GrpE protein homolog (Os02g0612000) in Oryza sativa

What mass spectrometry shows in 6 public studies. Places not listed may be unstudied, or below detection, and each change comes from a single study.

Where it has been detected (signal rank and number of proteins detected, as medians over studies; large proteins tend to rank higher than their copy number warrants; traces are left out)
  shoot  rank 1100 of 4300 (1 study)
  shoot (Oryza sativa with Rhizoctonia solani)  rank 1200 of 4300 (1 study)
  seedling  rank 1200 of 4200 (1 study)
  leaf  rank 1700 of 7700 (4 studies, 910 to 4300)
  seed  rank 1900 of 6000 (1 study)

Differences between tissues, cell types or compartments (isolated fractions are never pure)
  Oryza sativa | seed vs leaf | 2.9-fold higher (n=3)